Title: Gallus gallus Uncharacterized protein (GRHPR)

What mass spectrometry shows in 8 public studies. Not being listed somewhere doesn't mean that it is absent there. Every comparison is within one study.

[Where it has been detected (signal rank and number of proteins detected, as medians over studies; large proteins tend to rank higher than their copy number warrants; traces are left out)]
• liver — rank 260 of 3300 (2 studies, 130 to 390)
• breast muscle — rank 640 of 1300 (1 study)
• brain — rank 2400 of 6300 (1 study)
• midbrain — rank 3300 of 5800 (1 study)
• DT40 cells — rank 3500 of 6100 (1 study)
• chondrogenic micromass culture — rank 3900 of 5900 (1 study)

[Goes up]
• day 15 vs day 1 of chondrogenic culture — chondrogenic micromass cultures from chicken embryonic limb bud chondroprogenitor cells — 1.5-fold (n=3)
• day 6 vs day 1 of chondrogenic culture — chondrogenic micromass cultures from chicken embryonic limb bud chondroprogenitor cells — 2.6-fold (n=3)

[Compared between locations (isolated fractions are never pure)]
• migrasomes (collagen) vs cell body — Gallus gallus embryo cells — 1.6-fold higher (n=3)
• migrasomes (trypsin) vs cell body — Gallus gallus embryo cells — 1.7-fold higher (n=2)